## PSPC1 Paraspeckle component 1, Chlorocebus sabaeus [A0A0D9RZS5]

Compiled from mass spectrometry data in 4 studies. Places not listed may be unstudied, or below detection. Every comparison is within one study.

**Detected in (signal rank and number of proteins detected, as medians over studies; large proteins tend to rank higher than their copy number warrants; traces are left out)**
• COS-7 cells	#1200 of 7900 (1 study)
• Vero E6 cells (Chlorocebus sabaeus with Severe acute respiratory syndrome coronavirus 2)	#1300 of 4400 (3 studies, 670 to 3100)
• Vero E6 cells	#2300 of 5100 (2 studies, 1500 to 3100)